pic (DNA damage-binding protein 1) in Drosophila melanogaster

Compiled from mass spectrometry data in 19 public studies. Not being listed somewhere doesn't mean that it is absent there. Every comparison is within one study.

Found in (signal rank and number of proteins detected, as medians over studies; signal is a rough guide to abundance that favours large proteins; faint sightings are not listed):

  S2R+ cells — no. 220 of 4200 (1 study)
  preblastoderm embryo extract — no. 300 of 2500 (1 study)
  testis — no. 560 of 5700 (1 study)
  S2 cells — no. 450 of 1400 (1 study)
  S2 cells (Drosophila melanogaster with Cricket paralysis virus) — no. 460 of 1400 (1 study)
  prepupa — no. 1300 of 6900 (1 study)
  embryo — no. 760 of 1600 (1 study)
  head — no. 1300 of 4600 (4 studies, 530 to 1300)
  midgut — no. 1000 of 2400 (1 study)
  whole body — no. 1500 of 4900 (2 studies, 1200 to 1800)
  larva — no. 1600 of 5100 (2 studies, 1400 to 1800)

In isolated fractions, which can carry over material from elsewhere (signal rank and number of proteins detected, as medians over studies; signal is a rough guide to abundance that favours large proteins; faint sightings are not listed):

  embryo, nuclear matrix — no. 290 of 1300 (1 study)
  embryo, nucleus — no. 520 of 3600 (1 study)
  L2-4 cells, chromatin — no. 540 of 3400 (1 study)
  L2-4 cells, cytoplasm — no. 690 of 3300 (1 study)
  L2-4 cells, soluble nuclear extract — no. 900 of 3800 (1 study)
  L2-4 cells, membranes — no. 1100 of 3900 (1 study)
  S2 cells, lipid droplets — no. 1200 of 4100 (1 study)

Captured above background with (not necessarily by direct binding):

  anti-protein A pull-downs from cryo-milled Drosophila melanogaster embryos | NTAP-Ph pull-down vs mock pull-down | 2.6x (n=3)
  oligo-dT polyA+ RNA pull-downs from Drosophila S2 cells | formaldehyde crosslinked vs non-crosslinked | quantified only in FA (n=3)
  GFP-trap pull-downs from Drosophila S2R+ cells | Myc-GFP-Hakai long pull-down vs Myc-GFP alone | 2.1x (n=2)